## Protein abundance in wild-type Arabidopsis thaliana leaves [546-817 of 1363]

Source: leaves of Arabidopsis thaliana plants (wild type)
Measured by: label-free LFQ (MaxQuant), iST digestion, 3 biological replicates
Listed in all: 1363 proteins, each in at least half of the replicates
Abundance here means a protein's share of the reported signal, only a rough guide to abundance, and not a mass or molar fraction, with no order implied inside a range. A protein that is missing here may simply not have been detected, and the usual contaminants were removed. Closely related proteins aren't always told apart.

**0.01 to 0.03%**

| gene name | protein id | protein name |
| --- | --- | --- |
| ACS | B9DGD6 | Acetyl-coenzyme A synthetase, chloroplastic/glyoxysomal |
| AGAL1 | Q9FT97 | Alpha-galactosidase 1 |
| AIR12 | Q94BT2 | Auxin-induced in root cultures protein 12 |
| ALDH12A1 | Q8VZC3 | Delta-1-pyrroline-5-carboxylate dehydrogenase 12A1, mitochondrial |
| AQI | Q8S9L3 | N-acyl-aliphatic-L-amino acid amidohydrolase |
| ARALYDRAFT_488161 | D7M5A2 | Uncharacterized protein |
| ASDH | Q8VYI4 | Aspartate-semialdehyde dehydrogenase |
| ASNAP2 | Q9SPE6 | Alpha-soluble NSF attachment protein 2 |
| ASP2 | P46645 | Aspartate aminotransferase, cytoplasmic isozyme 1 |
| At1g04420 | Q8VZ23 | NAD(P)-linked oxidoreductase superfamily protein |
| At1g08110 | Q8H0V3 | Lactoylglutathione lyase |
| At1g09620 | F4I116 | Leucine--tRNA ligase, cytoplasmic |
| At1g21670 | Q9XI11 | DPP6 amino-terminal domain protein |
| At1g27090 | Q9LFX8 | Glycine-rich protein |
| At1g29880 | O23627 | Glycine--tRNA ligase, mitochondrial 1 |
| At1g43560 | Q8L7S9 | Thioredoxin Y2, chloroplastic |
| At1g48860 | F4I035 | RNA 3-terminal phosphate cyclase/enolpyruvate transferase, alpha/beta |
| At1g54500 | Q9SLI4 | At1g54500/F20D21_31 |
| At1g56190 | P50318 | Phosphoglycerate kinase 2, chloroplastic |
| At1g73230 | Q9CAT7 | Nascent polypeptide-associated complex subunit beta |
| At2g21160 | P45434 | Translocon-associated protein subunit alpha |
| At2g21250 | Q9SJV2 | NAD(P)-linked oxidoreductase superfamily protein |
| At2g24420 | Q9ZQ26 | AT2G24420 protein |
| At2g30620 | P26569 | Histone H1.2 |
| At2g30930 | O80858 | Expressed protein |
| At2g33210 | Q8L7B5 | Chaperonin CPN60-like 1, mitochondrial |
| At2g33220 | O49313 | NADH dehydrogenase [ubiquinone] 1 alpha subcomplex subunit 13-B |
| At3g11710 | Q9ZPI1 | Lysine--tRNA ligase, cytoplasmic |
| At3g19010 | Q9LJ65 | 2-oxoglutarate (2OG) and Fe(II)-dependent oxygenase superfamily protein |
| At3g49470 | Q94JX9 | Nascent polypeptide-associated complex subunit alpha-like protein 2 |
| At3g58140 | Q94K73 | Phenylalanine--tRNA ligase, chloroplastic/mitochondrial |
| At3g61260 | Q9M2D8 | Uncharacterized protein At3g61260 |
| At3g62120 | Q9M1R2 | Proline--tRNA ligase, cytoplasmic |
| At3g62530 | Q94K48 | ARM repeat superfamily protein |
| At4g15545 | Q93W28 | Uncharacterized protein At4g15545 |
| At4g16260 | Q8VZJ2 | Probable glucan endo-1,3-beta-glucosidase At4g16260 |
| At4g24830 | Q9SZX3 | Argininosuccinate synthase, chloroplastic |
| At4g25900 | Q940G5 | Glucose-6-phosphate 1-epimerase |
| At4g31490 | Q9SV20 | Coatomer subunit beta-2 |
| At5g02940 | Q8VZM7 | Putative ion channel POLLUX-like 1 |
| At5g08300 | P68209 | Succinate--CoA ligase [ADP-forming] subunit alpha-1, mitochondrial |
| At5g17530 | A0A1P8BGJ0 | Phosphoglucosamine mutase family protein |
| At5g23890 | A0A1P8BAU8 | AT5G23890 protein |
| At5g27470 | Q39230 | Serine--tRNA ligase, cytoplasmic |
| At5g35170 | Q8VYL1 | Adenylate kinase 5, chloroplastic |
| At5g47840 | Q9FIJ7 | Adenylate kinase 2, chloroplastic |
| At5g52840 | Q9FLX7 | Probable NADH dehydrogenase [ubiquinone] 1 alpha subcomplex subunit 5, mitochondrial |
| AXS2 | Q9SGE0 | UDP-D-apiose/UDP-D-xylose synthase 2 |
| BAM2 | O65258 | Beta-amylase 2, chloroplastic |
| BAM3 | O23553 | Beta-amylase 3, chloroplastic |
| BCB | Q07488 | Blue copper protein |
| BIG5 | F4IXW2 | Brefeldin A-inhibited guanine nucleotide-exchange protein 5 |
| BSD2 | Q9SN73 | Protein BUNDLE SHEATH DEFECTIVE 2, chloroplastic |
| BTR1 | Q9LZ82 | Protein BTR1 |
| CAD9 | P42734 | Probable cinnamyl alcohol dehydrogenase 9 |
| CARB | Q42601 | Carbamoyl phosphate synthase arginine-specific large chain, chloroplastic |
| CBF5 | Q9LD90 | H/ACA ribonucleoprotein complex subunit 4 |
| CBSX3 | Q9LEV3 | CBS domain-containing protein CBSX3, mitochondrial |
| CCOAOMT1 | O49499 | Caffeoyl-CoA O-methyltransferase 1 |
| CCT1 | P28769 | T-complex protein 1 subunit alpha |
| CCT2 | Q940P8 | T-complex protein 1 subunit beta |
| CHI | O24603 | Endochitinase CHI |
| CHLH | Q9FNB0 | Magnesium-chelatase subunit ChlH, chloroplastic |
| CHLM | Q9SW18 | Magnesium protoporphyrin IX methyltransferase, chloroplastic |
| CIP1 | F4JZY1 | COP1-interactive protein 1 |
| CLB | Q9LEX1 | Calcium-dependent lipid-binding protein |
| CLPB3 | Q9LF37 | Chaperone protein ClpB3, chloroplastic |
| CLPP5 | Q9S834 | ATP-dependent Clp protease proteolytic subunit 5, chloroplastic |
| CLPR1 | Q9XJ35 | ATP-dependent Clp protease proteolytic subunit-related protein 1, chloroplastic |
| CLPR3 | Q8L770 | ATP-dependent Clp protease proteolytic subunit-related protein 3, chloroplastic |
| CLPT2 | Q8GW78 | ATP-dependent Clp protease ATP-binding subunit CLPT2, chloroplastic |
| CML13 | Q94AZ4 | Probable calcium-binding protein CML13 |
| COX5B-2 | Q9SSB8 | Cytochrome c oxidase subunit 5b-2, mitochondrial |
| CP31B | Q9FGS0 | RNA-binding protein CP31B, chloroplastic |
| CPK3 | Q42479 | Calcium-dependent protein kinase 3 |
| CSY4 | P20115 | Citrate synthase 4, mitochondrial |
| CYCLASE1 | Q93V74 | Cyclase-like protein 1 |
| CYP83B1 | O65782 | Cytochrome P450 83B1 |
| CYTB5-D | Q9ZWT2 | Cytochrome B5 isoform D |
| CYTB5-E | Q42342 | Cytochrome b5 isoform E |
| DEK3 | Q9SUA1 | DEK domain-containing chromatin-associated protein 3 |
| DHAD | Q9LIR4 | Dihydroxy-acid dehydratase, chloroplastic |
| DHS2 | Q00218 | Phospho-2-dehydro-3-deoxyheptonate aldolase 2, chloroplastic |
| DIM | Q39085 | Delta(24)-sterol reductase |
| DJ1B | Q9MAH3 | Protein DJ-1 homolog B |
| DRP2B | Q9LQ55 | Dynamin-2B |
| DSP4 | Q9FEB5 | Phosphoglucan phosphatase DSP4, chloroplastic |
| DXR | Q9XFS9 | 1-deoxy-D-xylulose 5-phosphate reductoisomerase, chloroplastic |
| E1 ALPHA | P52901 | Pyruvate dehydrogenase E1 component subunit alpha-1, mitochondrial |
| EIF(ISO)4G1 | Q93ZT6 | Eukaryotic translation initiation factor isoform 4G-1 |
| EMB2360 | P42770 | Glutathione reductase, chloroplastic |
| emb2734 | Q93VS8 | ARM repeat superfamily protein |
| EMB3003 | Q9C8P0 | Dihydrolipoyllysine-residue acetyltransferase component 5 of pyruvate dehydrogenase complex, chloroplastic |
| EMB86 | Q9FFC7 | Alanine--tRNA ligase, chloroplastic/mitochondrial |
| ENH1 | A8MSF2 | Rubredoxin family protein |
| ERD7 | O48832 | Protein EARLY-RESPONSIVE TO DEHYDRATION 7, chloroplastic |
| F17O14.21 | Q9C9Y5 | Putative elongation factor P (EF-P) |
| F5A13.5 | Q9FZG9 | Putative pectinesterase |
| F5K20_290 | Q9M328 | AT3G53990 protein |
| F6D8.27 | Q9SSQ3 | F6D8.27 protein |
| FAMT | Q9FYC4 | Farnesoic acid carboxyl-O-methyltransferase |
| FAX2 | Q94A32 | Protein FATTY ACID EXPORT 2, chloroplastic |
| FKBP15-1 | Q38935 | Peptidyl-prolyl cis-trans isomerase FKBP15-1 |
| FKBP16-3 | O22870 | Peptidyl-prolyl cis-trans isomerase FKBP16-3, chloroplastic |
| FLA2 | Q9SU13 | Fasciclin-like arabinogalactan protein 2 |
| FLA9 | Q9ZWA8 | Fasciclin-like arabinogalactan protein 9 |
| FOLD2 | Q9LHH7 | Bifunctional protein FolD 2 |
| FTSZ2-1 | O82533 | Cell division protein FtsZ homolog 2-1, chloroplastic |
| G6PD1 | Q43727 | Glucose-6-phosphate 1-dehydrogenase 1, chloroplastic |
| GAMMACA2 | Q9C6B3 | Gamma carbonic anhydrase 2, mitochondrial |
| GAMMACAL1 | Q9FMV1 | Gamma carbonic anhydrase-like 1, mitochondrial |
| GBSS1 | Q9MAQ0 | Granule-bound starch synthase 1, chloroplastic/amyloplastic |
| GDH1 | Q43314 | Glutamate dehydrogenase 1 |
| GDI2 | O24653 | Guanosine nucleotide diphosphate dissociation inhibitor 2 |
| GER3 | P94072 | Germin-like protein subfamily 3 member 3 |
| GLY3 | Q9C8L4 | Persulfide dioxygenase ETHE1 homolog, mitochondrial |
| GPX1 | P52032 | Phospholipid hydroperoxide glutathione peroxidase 1, chloroplastic |
| GRF2 | Q01525 | 14-3-3-like protein GF14 omega |
| GRF4 | P46077 | 14-3-3-like protein GF14 phi |
| GRF8 | P48348 | 14-3-3-like protein G-BOX factor 14 kappa |
| GSTF6 | P42760 | Glutathione S-transferase F6 |
| GSTL3 | Q9LZ06 | Glutathione S-transferase L3 |
| GWD3 | Q6ZY51 | Phosphoglucan, water dikinase, chloroplastic |
| HCF244 | O65502 | Protein HIGH CHLOROPHYLL FLUORESCENCE PHENOTYPE 244, chloroplastic |
| HEME2 | O22886 | Uroporphyrinogen decarboxylase 2, chloroplastic |
| HHL1 | Q8LDL0 | Protein HHL1, chloroplastic |
| HISN8 | Q9C5U8 | Histidinol dehydrogenase, chloroplastic |
| HPCA1 | Q8GZ99 | Leucine-rich repeat receptor protein kinase HPCA1 |
| HS1 | Q9LUV2 | Stress-response A/B barrel domain-containing protein HS1 |
| HSK | Q8L7R2 | Homoserine kinase |
| HSP70-9 | Q8GUM2 | Heat shock 70 kDa protein 9, mitochondrial |
| HXK1 | Q42525 | Hexokinase-1 |
| IDH1 | Q8LFC0 | Isocitrate dehydrogenase [NAD] regulatory subunit 1, mitochondrial |
| IGPS | P49572 | Indole-3-glycerol phosphate synthase, chloroplastic |
| IIL1 | Q94AR8 | 3-isopropylmalate dehydratase large subunit, chloroplastic |
| IMPA2 | F4JL11 | Importin subunit alpha-2 |
| JAL23 | O80948 | Jacalin-related lectin 23 |
| KIN14A | Q9LX99 | Kinesin-like protein KIN-14A |
| LAP2 | Q944P7 | Leucine aminopeptidase 2, chloroplastic |
| LIL3.1 | Q9SYX1 | Light-harvesting complex-like protein 3 isotype 1, chloroplastic |
| LIL3.2 | Q6NKS4 | Light-harvesting complex-like protein 3 isotype 2, chloroplastic |
| LPD2 | F4JLP5 | Dihydrolipoyl dehydrogenase 2, chloroplastic |
| LTA2 | Q9SQI8 | Dihydrolipoyllysine-residue acetyltransferase component 4 of pyruvate dehydrogenase complex, chloroplastic |
| LTD | Q8VY88 | Protein LHCP TRANSLOCATION DEFECT |
| LYSA1 | Q949X7 | Diaminopimelate decarboxylase 1, chloroplastic |
| MAH20.10 | Q93VT6 | Ribosomal RNA small subunit methyltransferase J |
| MBF1B | Q9LXT3 | Multiprotein-bridging factor 1b |
| MDAR2 | Q93WJ8 | Monodehydroascorbate reductase 2 |
| MES2 | O80476 | Methylesterase 2 |
| METK3 | Q9SJL8 | S-adenosylmethionine synthase 3 |
| MIF21.11 | Q9LUB2 | indole-3-glycerol-phosphate synthase |
| MLP423 | Q93VR4 | MLP-like protein 423 |
| MNJ8.18 | Q93Z11 | AT5g37360/MNJ8_150 |
| MPH1 | Q9FL44 | Protein MAINTENANCE OF PSII UNDER HIGH LIGHT 1 |
| MS2 | Q9SRV5 | 5-methyltetrahydropteroyltriglutamate--homocysteine methyltransferase 2 |
| MTHFR2 | O80585 | Methylenetetrahydrofolate reductase (NADH) 2 |
| NAD-ME2 | Q8L7K9 | NAD-dependent malic enzyme 2, mitochondrial |
| NAD7 | P93306 | NADH dehydrogenase [ubiquinone] iron-sulfur protein 2 |
| NAD9 | Q95748 | NADH dehydrogenase [ubiquinone] iron-sulfur protein 3 |
| NAGK | Q9SCL7 | Acetylglutamate kinase, chloroplastic |
| NCL | Q8L636 | Sodium/calcium exchanger NCL |
| ndhH | P56753 | NAD(P)H-quinone oxidoreductase subunit H, chloroplastic |
| NEET | Q9FLI7 | CDGSH iron-sulfur domain-containing protein NEET |
| NHL3 | Q9FNH6 | NDR1/HIN1-like protein 3 |
| NMT2 | Q944H0 | Phosphoethanolamine N-methyltransferase 2 |
| OASC | Q43725 | Cysteine synthase, mitochondrial |
| OPR3 | Q9FUP0 | 12-oxophytodienoate reductase 3 |
| OSCA3.1 | Q9C8G5 | Hyperosmolality-gated Ca2+ permeable channel 3.1 |
| OST48 | Q944K2 | Dolichyl-diphosphooligosaccharide--protein glycosyltransferase 48 kDa subunit |
| PAA1 | O81146 | Proteasome subunit alpha type-6-A |
| PAB4 | O22173 | Polyadenylate-binding protein 4 |
| PAC1 | O81148 | Proteasome subunit alpha type-4-A |
| PAE1 | O81149 | Proteasome subunit alpha type-5-A |
| PAE7 | Q940J8 | Pectin acetylesterase 7 |
| PAF2/PAF1 | O23712 | Proteasome subunit alpha type-1-B |
| PAP8 | Q941D3 | Probable plastid-lipid-associated protein 8, chloroplastic |
| PATL2 | Q56ZI2 | Patellin-2 |
| PCS1 | Q9S7Z3 | Glutathione gamma-glutamylcysteinyltransferase 1 |
| PDC2 | Q9FFT4 | Pyruvate decarboxylase 2 |
| PDH-E1 ALPHA | O24457 | Pyruvate dehydrogenase E1 component subunit alpha-3, chloroplastic |
| PDX11 | O80448 | Pyridoxal 5'-phosphate synthase subunit PDX1.1 |
| PER12 | Q96520 | Peroxidase 12 |
| PGD3 | Q9FFR3 | 6-phosphogluconate dehydrogenase, decarboxylating 3, chloroplastic |
| PGM2 | Q9M9K1 | Probable 2,3-bisphosphoglycerate-independent phosphoglycerate mutase 2 |
| PHB3/PHB4 | O04331 | Prohibitin-3, mitochondrial |
| PHOT1 | O48963 | Phototropin-1 |
| PHOT2 | P93025 | Phototropin-2 |
| PIP1-2 | Q06611 | Aquaporin PIP1-2 |
| PIP2-7 | P93004 | Aquaporin PIP2-7 |
| PKP1 | Q9LIK0 | Plastidial pyruvate kinase 1, chloroplastic |
| PNSL5 | Q9ASS6 | Photosynthetic NDH subunit of lumenal location 5, chloroplastic |
| POP2 | Q94CE5 | Gamma-aminobutyrate transaminase POP2, mitochondrial |
| PORC | O48741 | Protochlorophyllide reductase C, chloroplastic |
| PP2AA1 | Q38845 | Serine/threonine-protein phosphatase 2A 65 kDa regulatory subunit A alpha isoform |
| PPC3-1.2 | Q9SIU8 | Probable protein phosphatase 2C 20 |
| PPD3 | Q9S720 | PsbP domain-containing protein 3, chloroplastic |
| PPD4 | O49292 | PsbP domain-containing protein 4, chloroplastic |
| PPD6 | Q9LXX5 | PsbP domain-containing protein 6, chloroplastic |
| PPI1 | O23144 | Proton pump-interactor 1 |
| PPOX1 | P55826 | Protoporphyrinogen oxidase 1, chloroplastic |
| PRF1 | Q42449 | Profilin-1 |
| PRXIIB | Q9XEX2 | Peroxiredoxin-2B |
| PSB27-1 | Q9LR64 | Photosystem II repair protein PSB27-H1, chloroplastic |
| PXG3 | O22788 | Probable peroxygenase 3 |
| RABE1C | P28186 | Ras-related protein RABE1c |
| RACK1B | Q9C4Z6 | Small ribosomal subunit protein RACK1y |
| RAF1.1 | Q9LKR8 | Rubisco accumulation factor 1.1, chloroplastic |
| RANBP1A | Q9LMK7 | Ran-binding protein 1 homolog a |
| RCCR | Q8LDU4 | Red chlorophyll catabolite reductase, chloroplastic |
| REC1 | F4HS99 | Protein REDUCED CHLOROPLAST COVERAGE 1 |
| RGGA | O23523 | RGG repeats nuclear RNA binding protein A |
| RGGB | O23593 | RGG repeats nuclear RNA binding protein B |
| RH3 | Q8L7S8 | DEAD-box ATP-dependent RNA helicase 3, chloroplastic |
| RHM1 | Q9SYM5 | Trifunctional UDP-glucose 4,6-dehydratase/UDP-4-keto-6-deoxy-D-glucose 3,5-epimerase/UDP-4-keto-L-rhamnose-reductase RHM1 |
| RPL10A | Q93VT9 | Large ribosomal subunit protein uL16z |
| RPL10AA | Q8VZB9 | Large ribosomal subunit protein uL1z |
| RPL14B | Q9T043 | Large ribosomal subunit protein eL14y |
| RPL15B/RPL15A | Q8VYF1 | Large ribosomal subunit protein eL15y |
| rpl16 | D7KC71 | 50S ribosomal protein L16, chloroplastic |
| RPL21 | P51412 | Large ribosomal subunit protein bL21c |
| rpl22 | P56795 | Large ribosomal subunit protein uL22c |
| RPL28A | O82204 | Large ribosomal subunit protein eL28z |
| RPN12A | Q9SGW3 | 26S proteasome non-ATPase regulatory subunit 8 homolog A |
| RPS10B | Q9FFS8 | Small ribosomal subunit protein eS10y |
| RPS24A | Q9SS17 | Small ribosomal subunit protein eS24z |
| RPS3AB | Q42262 | Small ribosomal subunit protein eS1y |
| RPS5A | Q9ZUT9 | Small ribosomal subunit protein uS7z |
| RPT2A/RPT2B | Q9SZD4 | 26S proteasome regulatory subunit 4 homolog A |
| RPT3 | Q9SEI4 | 26S proteasome regulatory subunit 6B homolog |
| RPT4B | Q9MAK9 | 26S proteasome regulatory subunit S10B homolog B |
| RTNLB2 | Q9SUT9 | Reticulon-like protein B2 |
| SAHH2 | Q9LK36 | Adenosylhomocysteinase 2 |
| SAL1 | Q42546 | 3'(2'),5'-bisphosphate nucleotidase 1 |
| SBT1.4 | Q9LVJ1 | Subtilisin-like protease SBT1.4 |
| SBT1.7 | O65351 | Subtilisin-like protease SBT1.7 |
| SBT3.13 | Q8GUK4 | Subtilisin-like protease SBT3.13 |
| SDH1-1 | O82663 | Succinate dehydrogenase [ubiquinone] flavoprotein subunit 1, mitochondrial |
| SDH5 | Q9SX77 | Succinate dehydrogenase subunit 5, mitochondrial |
| SEC10a/SEC10b | X5JA13 | Exocyst complex component SEC10a |
| SECA1 | Q9SYI0 | Protein translocase subunit SECA1, chloroplastic |
| SEH | Q42566 | soluble epoxide hydrolase |
| SKU5 | Q9SU40 | Monocopper oxidase-like protein SKU5 |
| SOQ1 | Q8VZ10 | Protein SUPPRESSOR OF QUENCHING 1, chloroplastic |
| SRRP1 | Q9LK47 | AT3g23700/MYM9_3 |
| SSU1 | Q9ZW85 | 3-isopropylmalate dehydratase small subunit 1 |
| STR1 | O64530 | Thiosulfate/3-mercaptopyruvate sulfurtransferase 1, mitochondrial |
| STR9 | O48529 | Rhodanese-like domain-containing protein 9, chloroplastic |
| SYT1 | Q9SKR2 | Synaptotagmin-1 |
| THI1 | Q38814 | Thiamine thiazole synthase, chloroplastic |
| THIC | O82392 | Phosphomethylpyrimidine synthase, chloroplastic |
| THRRS | O04630 | Threonine--tRNA ligase, mitochondrial 1 |
| TIC40 | Q9FMD5 | Protein TIC 40, chloroplastic |
| TIC55 | Q9SK50 | Protein TIC 55, chloroplastic |
| TIF3A1 | Q9LD55 | Eukaryotic translation initiation factor 3 subunit A |
| TIF3C1 | O49160 | Eukaryotic translation initiation factor 3 subunit C |
| TIF3F1 | O04202 | Eukaryotic translation initiation factor 3 subunit F |
| TIF3I1 | Q38884 | Eukaryotic translation initiation factor 3 subunit I |
| TIL | Q9FGT8 | Temperature-induced lipocalin-1 |
| TL17 | P81760 | Thylakoid lumenal 17.4 kDa protein, chloroplastic |
| TLL1 | Q8L7S1 | At1g45200 |
| TMN9 | Q9C5N2 | Transmembrane 9 superfamily member 9 |
| TOC75-3 | Q9STE8 | Protein TOC75-3, chloroplastic |
| TSB1/TSB2 | P14671 | Tryptophan synthase beta chain 1, chloroplastic |
| UBA1 | P93028 | Ubiquitin-activating enzyme E1 1 |
| UCR1-1/UCR1-2 | Q94JS0 | Cytochrome b-c1 complex subunit Rieske-1, mitochondrial |
| UP3 | Q9SIP1 | Stress-response A/B barrel domain-containing protein UP3 |
| VHA-F | Q9ZQX4 | V-type proton ATPase subunit F |
| VHA-G2 | O82629 | V-type proton ATPase subunit G2 |
| VHA-H | Q9LX65 | V-type proton ATPase subunit H |
| VSR4/VSR3 | Q56ZQ3 | Vacuolar-sorting receptor 4 |
| WIN1 | Q9M8M7 | Acetylornithine aminotransferase, chloroplastic/mitochondrial |
| XTH24 | P24806 | Xyloglucan endotransglucosylase/hydrolase protein 24 |